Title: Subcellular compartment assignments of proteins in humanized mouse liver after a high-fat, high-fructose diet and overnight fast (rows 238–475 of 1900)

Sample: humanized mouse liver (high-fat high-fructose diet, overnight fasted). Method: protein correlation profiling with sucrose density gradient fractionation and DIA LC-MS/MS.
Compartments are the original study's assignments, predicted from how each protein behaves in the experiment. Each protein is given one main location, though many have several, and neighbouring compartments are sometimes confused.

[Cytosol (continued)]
Gene	Accession	Note
KYAT1	Q16773	
LAP3	P28838	
LASP1	Q14847	
LCMT1	Q9UIC8	
LDHA	P00338	
LDHB	P07195	
LGALS1	P09382	
LGALS3	P17931	
LIMS1	P48059	UniProt's location: cell junction and focal adhesion
LPP	Q93052	
LRRC57	Q8N9N7	UniProt's location: membrane
LRRFIP1	Q32MZ4	
LTA4H	P09960	
LYPLA1	O75608	
LZTFL1	Q9NQ48	
MAP2K1	Q02750	
MAP2K2	P36507	
MAP2K3	P46734	
MAP3K4	Q9Y6R4	
MAP3K5	Q99683	
MAPK1	P28482	
MAPK9	P45984	
MAPRE1	Q15691	
MCTS1	Q9ULC4	
MDH1	P40925	
METAP2	P50579	
MIEN1	Q9BRT3	
MIF	P14174	
MKRN2	Q9H000	
MOCS2	O96033	
MPI	P34949	
MSRA	Q9UJ68	
MSTO1	Q9BUK6	
MTAP	Q13126	
MTPN	P58546	
MTR	Q99707	
MVD	P53602	
MVK	Q03426	
MYH11	P35749	UniProt's location: melanosome
MYO9B	Q13459	
NAA10	P41227	
NAA15	Q9BXJ9	
NAGK	Q9UJ70	
NANP	Q8TBE9	
NARS1	O43776	
NCK1	P16333	
NDRG1	Q92597	
NEDD4	P46934	
NIBAN1	Q9BZQ8	
NIBAN2	Q96TA1	
NIT1	Q86X76	
NIT2	Q9NQR4	
NKIRAS1	Q9NYS0	
NKTR	P30414	UniProt's location: cell membrane
NME1	P15531	
NMI	Q13287	
NOL3	O60936	
NPEPPS	P55786	
NPLOC4	Q8TAT6	
NQO1	P15559	
NQO2	P16083	
NR3C1	P04150	
NRBF2	Q96F24	
NRBP1	Q9UHY1	
NRBP2	Q9NSY0	
NT5C	Q8TCD5	
NUBP1	P53384	
NUDCD3	Q8IVD9	
NUDT4	Q9NZJ9	
NUDT4B/NUDT4	A0A024RBG1	
OGA	O60502	
OLA1	Q9NTK5	
OPTN	Q96CV9	
OSBPL1A	Q9BXW6	UniProt's location: late endosome
OSTF1	Q92882	
OTUB1	Q96FW1	
OXSR1	O95747	
PAFAH1B2	P68402	
PAIP1	Q9H074	
PANK4	Q9NVE7	
PARK7	Q99497	
PAWR	Q96IZ0	
PCBP2	Q15366	
PCYT2	Q99447	
PDCD5	O14737	
PDCD6	O75340	
PDCL	Q13371	UniProt's location: cell projection and cilium
PEA15	Q15121	
PEBP1	P30086	
PEX5	P50542	
PFDN1	O60925	
PFDN2	Q9UHV9	
PFKP	Q01813	
PFN1	P07737	
PGD	P52209	
PGM1	P36871	
PGM3	O95394	
PHACTR4	Q8IZ21	
PHGDH	O43175	
PHPT1	Q9NRX4	
PIK3R1	P27986	
PIP4K2C	Q8TBX8	
PITPNA	Q00169	
PITPNB	P48739	UniProt's location: Golgi and endoplasmic reticulum
PLPBP	E5RFX7	
PNP	P00491	
PNPO	Q9NVS9	
PPCDC	Q96CD2	
PPID	Q08752	
PPM1A	P35813	
PPP2R1A	P30153	
PPP2R1B	P30154	
PPP2R2A	P63151	
PPP2R2D	Q66LE6	
PPP2R5A	Q15172	
PPP2R5D	Q14738	
PPP2R5E	Q16537	
PPP3CA	Q08209	
PPP3CB	P16298	
PPP5C	P53041	
PPP6R2	O75170	
PPP6R3	Q5H9R7	
PRDX2	P32119	
PRDX6	P30041	
PREP	P48147	
PRKACA	P17612	
PRKAR1A	P10644	UniProt's location: cell membrane
PRKCA	P17252	
PRKCD	Q05655	
PRUNE1	Q86TP1	
PRXL2B	Q8TBF2	
PSMD10	O75832	
PSMD9	O00233	
PSME1	Q06323	
PSMF1	Q92530	
PSPH	P78330	
PTEN	P60484	
PTGES3	Q15185	
PTPN12	Q05209	
PYGL	P06737	
RABEP2	Q9H5N1	
RAF1	P04049	
RANBP1	P43487	
RAP1GDS1	P52306	
RAPGEF2	Q9Y4G8	
RBKS	Q9H477	
RELCH	Q9P260	UniProt's location: recycling endosome and Golgi
RGN	Q15493	
RGP1	Q92546	
RIC8A	Q9NPQ8	
RILPL1	Q5EBL4	
RIPK1	Q13546	
RNF213	Q63HN8	
RNF214	Q8ND24	
RNF31	Q96EP0	
RNH1	P13489	
ROCK2	O75116	
RPE	Q96AT9	
RRM2B	Q7LG56	
S100A11	P31949	
S100A13	Q99584	
S100A16	Q96FQ6	
S100A6	P06703	
SAE1	Q9UBE0	UniProt's location: nucleus
SARS1	P49591	
SCRN3	Q0VDG4	
SEPTIN11	Q9NVA2	
SESN2	P58004	
SH2D4A	Q9H788	
SH3BGRL	O75368	
SH3D19	Q5HYK7	
SH3GL1	Q99961	
SH3GLB2	Q9NR46	
SHMT1	P34896	
SLK	Q9H2G2	
SMAD2	Q15796	
SMAD4	Q13485	
SMAP1	Q8IYB5	UniProt's location: cell membrane
SMAP2	Q8WU79	
SNUPN	O95149	
SNX15	Q9NRS6	
SNX18	Q96RF0	
SNX30	Q5VWJ9	UniProt's location: early endosome membrane
SOD1	P00441	
SOS1	Q07889	
SPR	P35270	
SRI	P30626	
SRP19	P09132	
SRP54	P61011	
SSU72	Q9NP77	
ST13	P50502	
STAT2	P52630	
STAT3	P40763	
STAT5B	P51692	
STAT6	P42226	
STIP1	P31948	
STK38	Q15208	
STMN1	P16949	
STUB1	Q9UNE7	
STXBP1	P61764	
SYNRG	Q9UMZ2	
SZRD1	Q7Z422	
TAB3	Q8N5C8	
TACC2	O95359	
TAGLN	Q01995	
TAGLN2	P37802	
TALDO1	P37837	
TANK	Q92844	
TARS1	P26639	
TBC1D13	Q9NVG8	
TBC1D2B	Q9UPU7	UniProt's location: early endosome
TBC1D4	O60343	
TBCB	Q99426	
TES	Q9UGI8	
TFE3	P19532	
TGM2	P21980	
THADA	Q6YHU6	
THOC7	Q6I9Y2	
THOP1	P52888	
THUMPD1	Q9NXG2	
THUMPD3	Q9BV44	
TKFC	Q3LXA3	
TMSB4X	P62328	
TNFAIP2	Q03169	
TOMM34	Q15785	
TPD52L1	Q16890	
TPT1	P13693	
TRAPPC3	O43617	UniProt's location: Golgi and endoplasmic reticulum
TRIM47	Q96LD4	
TRIO	O75962	
TRIP6	Q15654	
TSC2	P49815	
TSC22D2	O75157	
TSG101	Q99816	
TTC1	Q99614	
TTC38	Q5R3I4	
TTLL12	Q14166	
TTPAL	Q9BTX7	